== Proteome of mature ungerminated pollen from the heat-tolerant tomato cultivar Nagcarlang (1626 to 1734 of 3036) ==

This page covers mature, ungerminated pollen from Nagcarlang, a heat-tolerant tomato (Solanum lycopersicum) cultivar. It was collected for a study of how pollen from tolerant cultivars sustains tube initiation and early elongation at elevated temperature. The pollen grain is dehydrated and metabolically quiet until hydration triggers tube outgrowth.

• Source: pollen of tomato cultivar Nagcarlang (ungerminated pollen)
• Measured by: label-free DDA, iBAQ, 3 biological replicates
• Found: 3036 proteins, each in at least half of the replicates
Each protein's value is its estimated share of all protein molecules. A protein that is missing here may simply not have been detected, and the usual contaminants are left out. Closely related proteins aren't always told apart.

{"rank": 1626, "id": "L195_g002048", "accession": "A0A2K3NRD2", "name": "Solyc01g111090.3.1 Er lumen protein retaining receptor-like protein (AHRD V3.3 *** A0A2K3NRD2_TRIPR)", "matched_species": "Trifolium pratense", "share (ppm)": 29}
{"rank": 1627, "id": "Solyc09g011920.3.1uncouplingproteinAF472", "accession": "Solyc09g011920.3.1uncouplingproteinAF472", "name": "Solyc09g011920.3.1 uncoupling protein AF472619", "matched_species": "", "share (ppm)": 29}
{"rank": 1628, "id": "Solyc02g021240.3.1oligopeptidetransporte", "accession": "Solyc02g021240.3.1oligopeptidetransporte", "name": "Solyc02g021240.3.1 oligopeptide transporter 1", "matched_species": "", "share (ppm)": 29}
{"rank": 1629, "id": "T459_13290", "accession": "A0A1U8GBM0", "name": "Solyc04g080610.3.1 Ornithine carbamoyltransferase (AHRD V3.3 *** A0A1U8GBM0_CAPAN)", "matched_species": "Capsicum annuum", "share (ppm)": 29}
{"rank": 1630, "id": "Solyc08g007860.4.1Lysophospholipidacyltr", "accession": "Solyc08g007860.4.1Lysophospholipidacyltr", "name": "Solyc08g007860.4.1 Lysophospholipid acyltransferase.1", "matched_species": "", "share (ppm)": 29}
{"rank": 1631, "id": "Solyc04g015680.3.1insulindegradingenzyme", "accession": "Solyc04g015680.3.1insulindegradingenzyme", "name": "Solyc04g015680.3.1 insulin degrading enzyme", "matched_species": "", "share (ppm)": 29}
{"rank": 1632, "id": "LC_TR6831_c0_g1_i1_g.23123", "accession": "A0A1J3EGS3", "name": "Solyc04g009190.3.1 UPF0664 stress-induced protein C29B12.11c (AHRD V3.3 *** A0A1J3EGS3_NOCCA)", "matched_species": "Noccaea caerulescens", "share (ppm)": 29}
{"rank": 1633, "id": "CQW23_03912", "accession": "A0A2G2XD55", "name": "Solyc02g068150.4.1 Nuclear transport factor 2 (AHRD V3.3 *** A0A2G2XD55_CAPBA)", "matched_species": "Capsicum baccatum", "share (ppm)": 29}
{"rank": 1634, "id": "BVC80_9049g60", "accession": "A0A200R2H4", "name": "Solyc02g089230.3.1 DSBA-like thioredoxin domain (AHRD V3.3 *** A0A200R2H4_9MAGN)", "matched_species": "Macleaya cordata", "share (ppm)": 29}
{"rank": 1635, "id": "LOC100275703", "accession": "B6SXU5", "name": "Solyc07g007610.2.1 RING/U-box superfamily protein (AHRD V3.3 *-* B6SXU5_MAIZE)", "matched_species": "Zea mays", "share (ppm)": 29}
{"rank": 1636, "id": "K4D300", "accession": "K4D300", "name": "Solyc10g081130.2.1 Proteasome subunit alpha type (AHRD V3.3 *** K4D300_SOLLC)", "matched_species": "", "share (ppm)": 29}
{"rank": 1637, "id": "A0A2G2VD05", "accession": "A0A2G2VD05", "name": "Solyc05g056490.4.1 3(2),5-bisphosphate nucleotidase (AHRD V3.3 *** A0A2G2VD05_CAPBA)", "matched_species": "Capsicum baccatum", "share (ppm)": 29}
{"rank": 1638, "id": "OPB", "accession": "A0A0G2RJN8", "name": "Solyc02g050240.5.1 Oligopeptidase B (AHRD V3.11 *** tr", "matched_species": "Capsicum annuum", "share (ppm)": 29}
{"rank": 1639, "id": "CQW23_00054", "accession": "A0A2G2XK18", "name": "Solyc08g081410.3.1 Golgin candidate 6 (AHRD V3.3 *** A0A2G2XK18_CAPBA)", "matched_species": "Capsicum baccatum", "share (ppm)": 29}
{"rank": 1640, "id": "Solyc10g079550.3.1Mitochondrialfission.1", "accession": "Solyc10g079550.3.1Mitochondrialfission.1", "name": "Solyc10g079550.3.1 Mitochondrial fission.1", "matched_species": "", "share (ppm)": 29}
{"rank": 1641, "id": "CQW23_07016", "accession": "A0A2G2X4X6", "name": "Solyc03g063880.3.1 1-acyl-sn-glycerol-3-phosphate acyltransferase 2 (AHRD V3.3 *** A0A2G2X4X6_CAPBA)", "matched_species": "Capsicum baccatum", "share (ppm)": 29}
{"rank": 1642, "id": "A0A2G3DFM9", "accession": "A0A2G3DFM9", "name": "Solyc01g010390.3.1 Beta-glucosidase 34 (AHRD V3.3 *** A0A2G3DFM9_CAPCH)", "matched_species": "", "share (ppm)": 29}
{"rank": 1643, "id": "T459_06425", "accession": "A0A2G3AAM2", "name": "Solyc02g091340.4.1 Pyridoxal kinase (AHRD V3.3 *** A0A2G3AAM2_CAPAN)", "matched_species": "Capsicum annuum", "share (ppm)": 29}
{"rank": 1644, "id": "Solyc02g089720.3.1Beta-glucan-bindingpro", "accession": "Solyc02g089720.3.1Beta-glucan-bindingpro", "name": "Solyc02g089720.3.1 Beta-glucan-binding protein.1", "matched_species": "", "share (ppm)": 29}
{"rank": 1645, "id": "Solyc12g010860.2.1tft8", "accession": "Solyc12g010860.2.1tft8", "name": "Solyc12g010860.2.1 tft8", "matched_species": "", "share (ppm)": 28}
{"rank": 1646, "id": "CQW23_23860", "accession": "A0A2G2VT42", "name": "Solyc10g074650.2.1 Hexosyltransferase (AHRD V3.3 *** A0A2G2VT42_CAPBA)", "matched_species": "Capsicum baccatum", "share (ppm)": 28}
{"rank": 1647, "id": "A0A2G3CFK1", "accession": "A0A2G3CFK1", "name": "Solyc04g005450.3.1 Purple acid phosphatase (AHRD V3.3 *** A0A2G3CFK1_CAPCH)", "matched_species": "", "share (ppm)": 28}
{"rank": 1648, "id": "GA_TR9894_c0_g1_i1_g.32917", "accession": "A0A1J3EQ45", "name": "Solyc01g107150.3.1 Zinc finger protein-like 1-like protein (AHRD V3.3 *** A0A1J3EQ45_NOCCA)", "matched_species": "Noccaea caerulescens", "share (ppm)": 28}
{"rank": 1649, "id": "CTI12_AA477670", "accession": "A0A2U1LM82", "name": "Solyc01g109350.3.1 Transducin family protein / WD-40 repeat family protein (AHRD V3.3 *** A0A2U1LM82_ARTAN)", "matched_species": "Artemisia annua", "share (ppm)": 28}
{"rank": 1650, "id": "Solyc11g010630.4.1Kinase-interactingprot", "accession": "Solyc11g010630.4.1Kinase-interactingprot", "name": "Solyc11g010630.4.1 Kinase-interacting protein.1", "matched_species": "", "share (ppm)": 28}
{"rank": 1651, "id": "Solyc02g092960.1.1hypotheticalprotein(AH", "accession": "Solyc02g092960.1.1hypotheticalprotein(AH", "name": "Solyc02g092960.1.1 hypothetical protein (AHRD V3.3 -** AT5G67265.1)", "matched_species": "", "share (ppm)": 28}
{"rank": 1652, "id": "Q8LDF7", "accession": "Q8LDF7", "name": "Solyc05g056540.4.1 Alcohol dehydrogenase-like protein (AHRD V3.3 *** Q8LDF7_ARATH)", "matched_species": "Arabidopsis thaliana", "share (ppm)": 28}
{"rank": 1653, "id": "T459_03256", "accession": "A0A1U8ECL6", "name": "Solyc01g090290.4.1 COP9 signalosome complex subunit 7 (AHRD V3.3 *** A0A1U8ECL6_CAPAN)", "matched_species": "Capsicum annuum", "share (ppm)": 28}
{"rank": 1654, "id": "CTI12_AA554470", "accession": "A0A2U1KX98", "name": "Solyc09g011450.4.1 Proteasome inhibitor-related protein (AHRD V3.3 *** A0A2U1KX98_ARTAN)", "matched_species": "Artemisia annua", "share (ppm)": 28}
{"rank": 1655, "id": "At1g69510", "accession": "Q9C787", "name": "Solyc05g007800.4.1 cAMP-regulated phosphoprotein 19-related protein (AHRD V3.3 *-* Q9C787_ARATH)", "matched_species": "Arabidopsis thaliana", "share (ppm)": 28}
{"rank": 1656, "id": "BVC80_9015g32", "accession": "A0A200QQ79", "name": "Solyc02g084030.3.1 Peptide methionine sulfoxide reductase MsrA (AHRD V3.3 *** A0A200QQ79_9MAGN)", "matched_species": "Macleaya cordata", "share (ppm)": 28}
{"rank": 1657, "id": "ALDH11A3", "accession": "A0A2H1ZE23", "name": "Solyc07g005390.3.1 Aldehyde dehydrogenase 11A3 (AHRD V3.3 *** A0A2H1ZE23_ARATH)", "matched_species": "Arabidopsis thaliana", "share (ppm)": 28}
{"rank": 1658, "id": "At2g01410", "accession": "Q9ZNQ5", "name": "Solyc04g007660.1.1 NHL domain-containing protein (AHRD V3.3 *** Q9ZNQ5_ARATH)", "matched_species": "Arabidopsis thaliana", "share (ppm)": 28}
{"rank": 1659, "id": "A0A1U8FVR8", "accession": "A0A1U8FVR8", "name": "Solyc02g084020.3.1 Small nuclear ribonucleoprotein Sm D3 (AHRD V3.3 *** A0A1U8FVR8_CAPAN)", "matched_species": "Capsicum annuum", "share (ppm)": 28}
{"rank": 1660, "id": "A8IK66", "accession": "A8IK66", "name": "Solyc01g006860.3.1 Co-chaperone, HscB-like protein (AHRD V3.3 *** A8IK66_CHLRE)", "matched_species": "Chlamydomonas reinhardtii", "share (ppm)": 28}
{"rank": 1661, "id": "A0A1U8FNY6", "accession": "A0A1U8FNY6", "name": "Solyc02g092330.3.1 ADP-ribosylation factor-like protein 8B (AHRD V3.3 *** A0A1U8FNY6_CAPAN)", "matched_species": "Capsicum annuum", "share (ppm)": 28}
{"rank": 1662, "id": "CQW23_18052", "accession": "A0A2G2WFK7", "name": "Solyc12g014560.3.1 Cell division protein FtsZ (AHRD V3.3 *** A0A2G2WFK7_CAPBA)", "matched_species": "Capsicum baccatum", "share (ppm)": 28}
{"rank": 1663, "id": "A0A2G2Z6B1", "accession": "A0A2G2Z6B1", "name": "Solyc07g066470.3.1 Porphobilinogen deaminase, chloroplastic (AHRD V3.3 *** A0A2G2Z6B1_CAPAN)", "matched_species": "Capsicum annuum", "share (ppm)": 28}
{"rank": 1664, "id": "T459_09967", "accession": "A0A1U8FXG4", "name": "Solyc03g019900.3.1 Serine/threonine-protein phosphatase (AHRD V3.3 *** A0A1U8FXG4_CAPAN)", "matched_species": "Capsicum annuum", "share (ppm)": 28}
{"rank": 1665, "id": "Solyc03g113090.3.1microtubule-associated", "accession": "Solyc03g113090.3.1microtubule-associated", "name": "Solyc03g113090.3.1 microtubule-associated futsch-like protein (AHRD V3.3 *** AT5G62550.1)", "matched_species": "", "share (ppm)": 28}
{"rank": 1666, "id": "BVC80_1787g143", "accession": "A0A200QUC6", "name": "Solyc12g056250.2.1 Glutathione S-transferase (AHRD V3.3 *** A0A200QUC6_9MAGN)", "matched_species": "Macleaya cordata", "share (ppm)": 28}
{"rank": 1667, "id": "MP_TR19423_c0_g1_i1_g.55507", "accession": "A0A1J3JYE5", "name": "Solyc01g067930.5.1 Xyloglucan 6-xylosyltransferase 1 (AHRD V3.11 *** tr", "matched_species": "Noccaea caerulescens", "share (ppm)": 28}
{"rank": 1668, "id": "GA_TR18627_c1_g1_i1_g.59963", "accession": "A0A1J3DP33", "name": "Solyc08g006660.2.1 Conserved oligomeric Golgi complex subunit 2 (AHRD V3.3 *** A0A1J3DP33_NOCCA)", "matched_species": "Noccaea caerulescens", "share (ppm)": 28}
{"rank": 1669, "id": "LOC109010612", "accession": "A0A2I4GT13", "name": "Solyc11g005750.2.1 Pectinesterase (AHRD V3.3 *** A0A2I4GT13_9ROSI)", "matched_species": "Juglans regia", "share (ppm)": 28}
{"rank": 1670, "id": "At3g13800", "accession": "F4JEJ3", "name": "Solyc03g121670.4.1 Metallo-hydrolase/oxidoreductase superfamily protein (AHRD V3.3 *** F4JEJ3_ARATH)", "matched_species": "Arabidopsis thaliana", "share (ppm)": 28}
{"rank": 1671, "id": "BKCO1_4700017", "accession": "A0A1J9QT15", "name": "Solyc05g052900.3.1 Ras gtpase (AHRD V3.3 *** A0A1J9QT15_9PEZI)", "matched_species": "Diplodia corticola", "share (ppm)": 27}
{"rank": 1672, "id": "A0A2I4ELL8", "accession": "A0A2I4ELL8", "name": "Solyc09g011340.3.1 protein RETICULATA, chloroplastic-like (AHRD V3.3 *** A0A2I4ELL8_9ROSI)", "matched_species": "Juglans regia", "share (ppm)": 27}
{"rank": 1673, "id": "CQW23_09555", "accession": "A0A2G2WX40", "name": "Solyc12g096760.2.1 2-alkenal reductase (NADP(+)-dependent) (AHRD V3.3 *** A0A2G2WX40_CAPBA)", "matched_species": "Capsicum baccatum", "share (ppm)": 27}
{"rank": 1674, "id": "Solyc02g021360.3.1Kataninp80WD40repeat-c", "accession": "Solyc02g021360.3.1Kataninp80WD40repeat-c", "name": "Solyc02g021360.3.1 Katanin p80 WD40 repeat-containing subunit .1", "matched_species": "", "share (ppm)": 27}
{"rank": 1675, "id": "A0A2G2VCU5", "accession": "A0A2G2VCU5", "name": "Solyc03g034430.1.1 Eukaryotic translation initiation factor 5 (AHRD V3.3 *** A0A2G2VCU5_CAPBA)", "matched_species": "Capsicum baccatum", "share (ppm)": 27}
{"rank": 1676, "id": "CTI12_AA267010", "accession": "A0A2U1NGM8", "name": "Solyc04g024590.3.1 NAD(P)-binding Rossmann-fold superfamily protein (AHRD V3.3 *** A0A2U1NGM8_ARTAN)", "matched_species": "Artemisia annua", "share (ppm)": 27}
{"rank": 1677, "id": "CTI12_AA223250", "accession": "A0A2U1NVF7", "name": "Solyc09g025250.4.1 Peptidase S24/S26A/S26B/S26C family protein (AHRD V3.3 *** A0A2U1NVF7_ARTAN)", "matched_species": "Artemisia annua", "share (ppm)": 27}
{"rank": 1678, "id": "Solyc03g007670.4.1defensesignaltransduct", "accession": "Solyc03g007670.4.1defensesignaltransduct", "name": "Solyc03g007670.4.1 defense signal transduction Sgt1-2", "matched_species": "", "share (ppm)": 27}
{"rank": 1679, "id": "CQW23_29746", "accession": "A0A2G2VCL7", "name": "Solyc10g007420.4.1 TPR repeat-containing thioredoxin TTL2 (AHRD V3.3 *** A0A2G2VCL7_CAPBA)", "matched_species": "Capsicum baccatum", "share (ppm)": 27}
{"rank": 1680, "id": "BVC80_8929g3", "accession": "A0A200R094", "name": "Solyc04g080050.4.1 EXS (AHRD V3.3 *** A0A200R094_9MAGN)", "matched_species": "Macleaya cordata", "share (ppm)": 27}
{"rank": 1681, "id": "LOC100285843", "accession": "B6UAK0", "name": "Solyc06g053200.3.1 6-phosphogluconolactonase (AHRD V3.3 *** B6UAK0_MAIZE)", "matched_species": "Zea mays", "share (ppm)": 27}
{"rank": 1682, "id": "CQW23_05375", "accession": "A0A2G2XHF5", "name": "Solyc02g093310.3.1 PI-PLC X domain-containing protein (AHRD V3.3 *** A0A2G2XHF5_CAPBA)", "matched_species": "Capsicum baccatum", "share (ppm)": 27}
{"rank": 1683, "id": "groEL", "accession": "B2IXD2", "name": "Solyc11g069790.2.1 60 kDa chaperonin (AHRD V3.3 *** B2IXD2_NOSP7)", "matched_species": "Nostoc punctiforme", "share (ppm)": 27}
{"rank": 1684, "id": "LOC107799924", "accession": "A0A1S4APS1", "name": "Solyc08g008510.3.1 plant UBX domain-containing protein 10-like (AHRD V3.3 *** A0A1S4APS1_TOBAC)", "matched_species": "Nicotiana tabacum", "share (ppm)": 27}
{"rank": 1685, "id": "T459_00035", "accession": "A0A1U8G8Y5", "name": "Solyc08g083110.4.1 Methionine gamma-lyase (AHRD V3.3 *** A0A1U8G8Y5_CAPAN)", "matched_species": "Capsicum annuum", "share (ppm)": 27}
{"rank": 1686, "id": "CFOL_v3_23462", "accession": "A0A1Q3CIC6", "name": "Solyc11g065390.3.1 DUF604 domain-containing protein (AHRD V3.3 *** A0A1Q3CIC6_CEPFO)", "matched_species": "Cephalotus follicularis", "share (ppm)": 27}
{"rank": 1687, "id": "A0A2G2XJP0", "accession": "A0A2G2XJP0", "name": "Solyc08g081200.3.1 Short-chain dehydrogenase TIC 32, chloroplastic (AHRD V3.3 *** A0A2G2XJP0_CAPBA)", "matched_species": "Capsicum baccatum", "share (ppm)": 27}
{"rank": 1688, "id": "A0A2G2W335", "accession": "A0A2G2W335", "name": "Solyc08g015660.3.1 6,7-dimethyl-8-ribityllumazine synthase (AHRD V3.3 *** A0A2G2W335_CAPBA)", "matched_species": "Capsicum baccatum", "share (ppm)": 27}
{"rank": 1689, "id": "CQW23_17877", "accession": "A0A2G2WF38", "name": "Solyc07g062540.3.1 Mannosyltransferase (AHRD V3.3 *** A0A2G2WF38_CAPBA)", "matched_species": "Capsicum baccatum", "share (ppm)": 27}
{"rank": 1690, "id": "T459_22482", "accession": "A0A2G2YPM4", "name": "Solyc09g009180.3.1 DnaJ protein ERDJ2A (AHRD V3.3 *** A0A2G2YPM4_CAPAN)", "matched_species": "Capsicum annuum", "share (ppm)": 27}
{"rank": 1691, "id": "CTI12_AA524110", "accession": "A0A2U1L7N5", "name": "Solyc09g010930.5.1 NAD(P)-binding Rossmann-fold superfamily protein (AHRD V3.11 *** tr", "matched_species": "Artemisia annua", "share (ppm)": 27}
{"rank": 1692, "id": "Solyc08g006000.3.1keratin-associatedprot", "accession": "Solyc08g006000.3.1keratin-associatedprot", "name": "Solyc08g006000.3.1 keratin-associated protein (DUF1218) (AHRD V3.3 *** AT4G31130.1)", "matched_species": "", "share (ppm)": 27}
{"rank": 1693, "id": "A0A2G2V4I7", "accession": "A0A2G2V4I7", "name": "Solyc04g008520.3.1 Outer envelope pore protein 37, chloroplastic (AHRD V3.3 *** A0A2G2V4I7_CAPBA)", "matched_species": "Capsicum baccatum", "share (ppm)": 27}
{"rank": 1694, "id": "LOC109011342", "accession": "A0A2I4GVW9", "name": "Solyc11g007960.2.1 acyl-CoA-binding domain-containing protein 4 (AHRD V3.3 *** A0A2I4GVW9_9ROSI)", "matched_species": "Juglans regia", "share (ppm)": 27}
{"rank": 1695, "id": "At1g59710", "accession": "Q9XIF7", "name": "Solyc02g067490.3.1 Actin cross-linking protein (DUF569) (AHRD V3.3 *** Q9XIF7_ARATH)", "matched_species": "Arabidopsis thaliana", "share (ppm)": 27}
{"rank": 1696, "id": "T459_33123", "accession": "A0A2G2XZV8", "name": "Solyc01g098920.4.1 Mitochondrial Rho GTPase (AHRD V3.3 *** A0A2G2XZV8_CAPAN)", "matched_species": "Capsicum annuum", "share (ppm)": 27}
{"rank": 1697, "id": "At4g28000", "accession": "F4JKF8", "name": "Solyc03g007760.3.1 P-loop containing nucleoside triphosphate hydrolases superfamily protein (AHRD V3.3 *** F4JKF8_ARATH)", "matched_species": "Arabidopsis thaliana", "share (ppm)": 26}
{"rank": 1698, "id": "A0A1J3GXX3", "accession": "A0A1J3GXX3", "name": "Solyc10g054320.2.1 Coiled-coil domain-containing protein 90B, mitochondrial (AHRD V3.3 *** A0A1J3GXX3_NOCCA)", "matched_species": "Noccaea caerulescens", "share (ppm)": 26}
{"rank": 1699, "id": "BVC80_1321g52", "accession": "A0A200Q0G6", "name": "Solyc01g010750.4.1 Ricin B lectin domain (AHRD V3.3 *-* A0A200Q0G6_9MAGN)", "matched_species": "Macleaya cordata", "share (ppm)": 26}
{"rank": 1700, "id": "T459_18088", "accession": "A0A1U8H352", "name": "Solyc06g074650.3.1 AP-2 complex subunit alpha (AHRD V3.3 *** A0A1U8H352_CAPAN)", "matched_species": "Capsicum annuum", "share (ppm)": 26}
{"rank": 1701, "id": "CTI12_AA336970", "accession": "A0A2U1MVU3", "name": "Solyc10g083390.2.1 S-adenosyl-L-methionine-dependent methyltransferases superfamily protein (AHRD V3.3 *** A0A2U1MVU3_ARTAN)", "matched_species": "Artemisia annua", "share (ppm)": 26}
{"rank": 1702, "id": "Solyc01g100520.3.1Clpprotease2proteolyti", "accession": "Solyc01g100520.3.1Clpprotease2proteolyti", "name": "Solyc01g100520.3.1 Clp protease 2 proteolytic subunit", "matched_species": "", "share (ppm)": 26}
{"rank": 1703, "id": "T459_31073", "accession": "A0A2G2YA74", "name": "Solyc12g095800.2.1 Chaperone protein dnaJ 10 (AHRD V3.3 *** A0A2G2YA74_CAPAN)", "matched_species": "Capsicum annuum", "share (ppm)": 26}
{"rank": 1704, "id": "Solyc07g008780.3.1transmembraneprotein(A", "accession": "Solyc07g008780.3.1transmembraneprotein(A", "name": "Solyc07g008780.3.1 transmembrane protein (AHRD V3.3 *** AT4G29960.1)", "matched_species": "", "share (ppm)": 26}
{"rank": 1705, "id": "MP_TR7333_c0_g1_i1_g.21164", "accession": "A0A1J3IRB2", "name": "Solyc08g077700.3.1 Eukaryotic translation initiation factor 4G (AHRD V3.3 *** A0A1J3IRB2_NOCCA)", "matched_species": "Noccaea caerulescens", "share (ppm)": 26}
{"rank": 1706, "id": "CTI12_AA060600", "accession": "A0A2U1PDH4", "name": "Solyc08g023500.5.1 Metallo-hydrolase/oxidoreductase superfamily protein (AHRD V3.11 *** tr", "matched_species": "Artemisia annua", "share (ppm)": 26}
{"rank": 1707, "id": "atps6", "accession": "Q9ZNZ8", "name": "Solyc03g005260.3.1 ATP sulfurylase (AHRD V3.3 *** Q9ZNZ8_BRAJU)", "matched_species": "Brassica juncea", "share (ppm)": 26}
{"rank": 1708, "id": "Q9SG99", "accession": "Q9SG99", "name": "Solyc07g047800.3.1 NAD(P)-binding Rossmann-fold superfamily protein (AHRD V3.3 *** Q9SG99_ARATH),Pfam:PF13561", "matched_species": "Arabidopsis thaliana", "share (ppm)": 26}
{"rank": 1709, "id": "LOC109005597", "accession": "A0A2I4G8C5", "name": "Solyc05g055170.3.1 charged multivesicular body protein 5-like (AHRD V3.3 *** A0A2I4G8C5_9ROSI)", "matched_species": "Juglans regia", "share (ppm)": 26}
{"rank": 1710, "id": "T459_32187", "accession": "A0A1U8DWU8", "name": "Solyc01g107550.3.1 Methylthioribose kinase (AHRD V3.3 *** A0A1U8DWU8_CAPAN)", "matched_species": "Capsicum annuum", "share (ppm)": 26}
{"rank": 1711, "id": "CQW23_03879", "accession": "A0A2G2XD18", "name": "Solyc02g067880.3.1 Uridine kinase (AHRD V3.3 *** A0A2G2XD18_CAPBA)", "matched_species": "Capsicum baccatum", "share (ppm)": 26}
{"rank": 1712, "id": "CQW23_30615", "accession": "A0A2G2V9V8", "name": "Solyc05g009690.3.1 GDT1-like protein 5 (AHRD V3.3 *** A0A2G2V9V8_CAPBA)", "matched_species": "Capsicum baccatum", "share (ppm)": 26}
{"rank": 1713, "id": "T459_31700", "accession": "A0A2G2Y3S5", "name": "Solyc01g108460.1.1 Carboxypeptidase (AHRD V3.3 *** A0A2G2Y3S5_CAPAN)", "matched_species": "Capsicum annuum", "share (ppm)": 26}
{"rank": 1714, "id": "Solyc12g099070.1.1Inositoltransporter3", "accession": "Solyc12g099070.1.1Inositoltransporter3", "name": "Solyc12g099070.1.1 Inositol transporter 3", "matched_species": "", "share (ppm)": 26}
{"rank": 1715, "id": "MP_TR18831_c0_g1_i1_g.53714", "accession": "A0A1J3JQN1", "name": "Solyc07g014610.4.1 GPI ethanolamine phosphate transferase 3 (AHRD V3.3 *** A0A1J3JQN1_NOCCA)", "matched_species": "Noccaea caerulescens", "share (ppm)": 26}
{"rank": 1716, "id": "At4g27100", "accession": "F4JIR5", "name": "Solyc10g006440.3.1 Ypt/Rab-GAP domain of gyp1p superfamily protein (AHRD V3.3 *** F4JIR5_ARATH)", "matched_species": "Arabidopsis thaliana", "share (ppm)": 25}
{"rank": 1717, "id": "CTI12_AA336540", "accession": "A0A2U1MVW0", "name": "Solyc03g098460.3.1 NAD(P)-binding Rossmann-fold superfamily protein (AHRD V3.3 *** A0A2U1MVW0_ARTAN)", "matched_species": "Artemisia annua", "share (ppm)": 25}
{"rank": 1718, "id": "BVC80_379g113", "accession": "A0A200QSY4", "name": "Solyc01g100850.3.1 ABC transporter-like (AHRD V3.3 *** A0A200QSY4_9MAGN)", "matched_species": "Macleaya cordata", "share (ppm)": 25}
{"rank": 1719, "id": "L195_g008064", "accession": "A0A2K3P845", "name": "Solyc02g078900.3.1 Alternative NAD(P)H dehydrogenase mitochondrial-like (AHRD V3.3 *** A0A2K3P845_TRIPR)", "matched_species": "Trifolium pratense", "share (ppm)": 25}
{"rank": 1720, "id": "CFOL_v3_29369", "accession": "A0A1Q3D0I4", "name": "Solyc01g009380.3.1 Nicalin (AHRD V3.3 *** A0A1Q3D0I4_CEPFO)", "matched_species": "Cephalotus follicularis", "share (ppm)": 25}
{"rank": 1721, "id": "A0A1U8E6Y3", "accession": "A0A1U8E6Y3", "name": "Solyc01g108020.3.1 Thioredoxin M3, chloroplastic (AHRD V3.3 *** A0A1U8E6Y3_CAPAN)", "matched_species": "Capsicum annuum", "share (ppm)": 25}
{"rank": 1722, "id": "P0482D04.4", "accession": "Q8RUL6", "name": "Solyc05g024235.1.1 Enoyl CoA hydratase-like protein (AHRD V3.3 *** Q8RUL6_ORYSJ)", "matched_species": "Oryza sativa", "share (ppm)": 25}
{"rank": 1723, "id": "F8WQS4", "accession": "F8WQS4", "name": "Solyc10g006650.3.1 Quinone reductase (AHRD V3.3 *** F8WQS4_NICBE)", "matched_species": "Nicotiana benthamiana", "share (ppm)": 25}
{"rank": 1724, "id": "CHLRE_08g364450v5", "accession": "A8J3X9", "name": "Solyc01g087900.3.1 N-acetyltransferase-like protein (AHRD V3.3 *** A8J3X9_CHLRE)", "matched_species": "Chlamydomonas reinhardtii", "share (ppm)": 25}
{"rank": 1725, "id": "A0A2G3DCL9", "accession": "A0A2G3DCL9", "name": "Solyc08g077220.3.1 Tobamovirus multiplication protein 2A (AHRD V3.3 *** A0A2G3DCL9_CAPCH)", "matched_species": "", "share (ppm)": 25}
{"rank": 1726, "id": "BVC80_8419g9", "accession": "A0A200QIT4", "name": "Solyc06g066120.3.1 Endoglucanase (AHRD V3.3 *** A0A200QIT4_9MAGN)", "matched_species": "Macleaya cordata", "share (ppm)": 25}
{"rank": 1727, "id": "Solyc04g055120.3.1ABCtransporterDfamilym", "accession": "Solyc04g055120.3.1ABCtransporterDfamilym", "name": "Solyc04g055120.3.1 ABC transporter D family member.1", "matched_species": "", "share (ppm)": 25}
{"rank": 1728, "id": "LOC109010789", "accession": "A0A2I4GTM2", "name": "Solyc01g058280.4.1 ER membrane protein complex subunit 6-like (AHRD V3.3 *** A0A2I4GTM2_9ROSI)", "matched_species": "Juglans regia", "share (ppm)": 25}
{"rank": 1729, "id": "LC_TR2349_c0_g1_i1_g.7511", "accession": "A0A1J3FLE9", "name": "Solyc03g005340.4.1 Acylamino-acid-releasing enzyme (AHRD V3.3 *** A0A1J3FLE9_NOCCA)", "matched_species": "Noccaea caerulescens", "share (ppm)": 25}
{"rank": 1730, "id": "A0A2G3C0S2", "accession": "A0A2G3C0S2", "name": "Solyc07g054140.3.1 Syntaxin (AHRD V3.3 *** A0A2G3C0S2_CAPCH)", "matched_species": "", "share (ppm)": 25}
{"rank": 1731, "id": "CQW23_15693", "accession": "A0A2G2WMR4", "name": "Solyc07g056010.3.1 Conserved oligomeric Golgi complex subunit 4 (AHRD V3.3 *** A0A2G2WMR4_CAPBA)", "matched_species": "Capsicum baccatum", "share (ppm)": 25}
{"rank": 1732, "id": "K4ATT2", "accession": "K4ATT2", "name": "Solyc01g010890.4.1 Expansin (AHRD V3.3 *** K4ATT2_SOLLC)", "matched_species": "", "share (ppm)": 25}
{"rank": 1733, "id": "B6SY57", "accession": "B6SY57", "name": "Solyc12g099240.2.1 Huntingtin interacting protein K (AHRD V3.3 *** B6SY57_MAIZE)", "matched_species": "Zea mays", "share (ppm)": 25}
{"rank": 1734, "id": "T459_24631", "accession": "A0A1U8EMA7", "name": "Solyc10g005670.3.1 4-hydroxy-4-methyl-2-oxoglutarate aldolase (AHRD V3.3 *** A0A1U8EMA7_CAPAN)", "matched_species": "Capsicum annuum", "share (ppm)": 25}